# PADG_03959 Actin-related protein 2/3 complex subunit, Paracoccidioides brasiliensis

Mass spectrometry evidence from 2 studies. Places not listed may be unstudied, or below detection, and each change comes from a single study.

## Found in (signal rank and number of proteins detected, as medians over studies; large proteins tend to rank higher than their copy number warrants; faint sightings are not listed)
  yeast cells; no. 510 of 1200 (1 study)
  cultured cells; no. 800 of 1800 (1 study)

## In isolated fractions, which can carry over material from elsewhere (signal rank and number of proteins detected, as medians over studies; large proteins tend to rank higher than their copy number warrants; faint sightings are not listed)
  cultured cells, extracellular vesicles; no. 130 of 660 (1 study)